**Mesocricetus auratus Plg (Plasminogen)**

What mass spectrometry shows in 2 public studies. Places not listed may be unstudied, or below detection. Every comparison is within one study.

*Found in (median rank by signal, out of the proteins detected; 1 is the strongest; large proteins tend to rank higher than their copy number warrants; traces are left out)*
BHK-21 cells: rank 4200 of 7000 (1 study)

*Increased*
HDL (1.063-1.21 g/ml density fraction) isolated from plasma of chow-fed golden Syrian hamsters | human CETP adenovirus vs Ad-Null adenovirus | quantified only in Human CETP (n=4)

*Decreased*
hamster BHK-21 fibroblast cells | 4 °C cold exposure vs 37 °C | 1.7x (n=4)